**Pseudomonas aeruginosa argR, HTH-type transcriptional regulator ArgR**

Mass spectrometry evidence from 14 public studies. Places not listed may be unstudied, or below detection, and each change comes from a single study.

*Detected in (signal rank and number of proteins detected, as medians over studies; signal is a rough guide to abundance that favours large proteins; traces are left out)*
* cultured cells (Pseudomonas aeruginosa with Pseudomonas phage WCHPA-P1) [#1500 of 3400 (1 study)]
* cultured cells [#1500 of 2900 (12 studies, middle half 1500 to 1700)]
* cultured cells (Pseudomonas aeruginosa with Pseudomonas phage phiKZ) [#1900 of 3000 (2 studies, 1500 to 2300)]

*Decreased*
* Pseudomonas aeruginosa clinical isolate LESB58 grown in cation-adjusted Mueller-Hinton broth; hydrogen peroxide (2 h) vs untreated 2 h control: 1.5× (n=4)
* Pseudomonas aeruginosa UCBPP-PA14 cells in MOPS minimal medium; nutrient-replete growth vs 48 h nitrogen starvation: 1.9× (n=4)